## A0A287LL26 Glyco_transf_20 domain-containing protein in Hordeum vulgare

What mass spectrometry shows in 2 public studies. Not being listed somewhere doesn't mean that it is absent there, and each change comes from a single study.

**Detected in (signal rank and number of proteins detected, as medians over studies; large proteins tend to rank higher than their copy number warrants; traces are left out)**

- root  no. 1100 of 1900 (1 study)

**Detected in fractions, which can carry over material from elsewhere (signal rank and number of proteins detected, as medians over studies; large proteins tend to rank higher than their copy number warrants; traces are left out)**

- root tip, chromosome-depleted fraction  no. 930 of 4200 (1 study)
- root tip, chromosomes  no. 920 of 3400 (1 study)

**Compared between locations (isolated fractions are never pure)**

- shoot vs root, untreated [Hordeum vulgare]: 2-fold lower (n=3)